**Danio rerio exosc6 Exosome complex component MTR3 [Q6P0I8]**

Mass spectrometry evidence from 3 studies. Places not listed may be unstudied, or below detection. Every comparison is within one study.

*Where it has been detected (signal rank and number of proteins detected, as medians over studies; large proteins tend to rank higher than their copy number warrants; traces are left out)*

- PAC2 cells  rank 3200 of 6400 (1 study)
- liver  rank 3000 of 5200 (1 study)
- embryo  rank 4400 of 7700 (1 study)

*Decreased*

- zebrafish PAC2 embryonic cell line cultured cells | day 28 (late stationary phase) vs day 4 (early exponential phase) | 2.3x (n=3)
- zebrafish PAC2 embryonic cell line cultured cells | day 18 (early stationary phase) vs day 7 (mid-exponential phase) | 1.6x (n=3)